# Gallus gallus Hexosyltransferase (CHPF) [A0A1D5PA74]

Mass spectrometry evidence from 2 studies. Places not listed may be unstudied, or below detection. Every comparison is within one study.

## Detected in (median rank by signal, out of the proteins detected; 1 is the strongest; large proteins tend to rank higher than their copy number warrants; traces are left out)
chondrogenic micromass culture — no. 3500 of 5900 (1 study)

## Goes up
chondrogenic micromass cultures from chicken embryonic limb bud chondroprogenitor cells | day 6 vs day 1 of chondrogenic culture | 1.5-fold (n=3)

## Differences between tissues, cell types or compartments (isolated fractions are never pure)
Gallus gallus embryo cells | migrasomes (collagen) vs cell body | 2.7-fold higher (n=3)